# Seminal plasma extracellular vesicle proteins in Holstein bulls with low versus high sperm freezability

Holstein bulls whose fresh sperm had similar motility were split by how well that motility survived freezing and thawing. Extracellular vesicles from the seminal plasma of each bull were then compared between the low- and high-freezability groups by label-free mass spectrometry. Each sample comes from a different bull.

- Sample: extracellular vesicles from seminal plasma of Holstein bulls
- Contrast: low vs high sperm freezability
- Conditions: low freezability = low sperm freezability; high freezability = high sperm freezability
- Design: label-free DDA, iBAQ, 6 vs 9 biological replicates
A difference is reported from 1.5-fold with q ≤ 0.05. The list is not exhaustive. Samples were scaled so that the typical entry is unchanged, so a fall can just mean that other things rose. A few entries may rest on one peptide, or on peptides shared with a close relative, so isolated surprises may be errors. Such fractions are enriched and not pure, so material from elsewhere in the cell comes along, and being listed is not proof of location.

Of 1844 proteins compared, none was higher and 3 lower in “low freezability” than in “high freezability”.

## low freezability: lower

| Gene name | Accession | Name | Fold | Consistent replicates |
| --- | --- | --- | --- | --- |
| bTrappin-2 | O46625 | BTrappin-2 protein | 5.5-fold | 6/6 |
| VAMP3 | Q2KJD2 | Vesicle-associated membrane protein 3 | 3.3-fold | 6/6 |
| VAMP8 | Q3T0Y8 | Vesicle-associated membrane protein 8 | 2.7-fold | 6/6 |

Three proteins passed the test, all lower in vesicles from low-freezability bulls. VAMP3 and VAMP8 are SNARE proteins that drive vesicle membrane fusion, and trappin-2 is a serine protease inhibitor of the elafin family.